## PA14_27675 – Uncharacterized protein in Pseudomonas aeruginosa

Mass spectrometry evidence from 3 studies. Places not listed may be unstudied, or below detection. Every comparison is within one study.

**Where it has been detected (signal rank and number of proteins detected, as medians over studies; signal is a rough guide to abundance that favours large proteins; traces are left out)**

- pellicle biofilm: no. 23 of 1800 (1 study)

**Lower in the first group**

- nutrient-replete growth vs 48 h nitrogen starvation — Pseudomonas aeruginosa UCBPP-PA14 cells in MOPS minimal medium — 25× (n=4)
- 3 h vs 1 h of growth — Pseudomonas aeruginosa PA14 liquid cultures — 1.6× (n=4)
- 6 h vs 1 h of growth — Pseudomonas aeruginosa PA14 liquid cultures — 1.7× (n=4)
- 10 h vs 1 h of growth — Pseudomonas aeruginosa PA14 liquid cultures — 1.6× (n=4)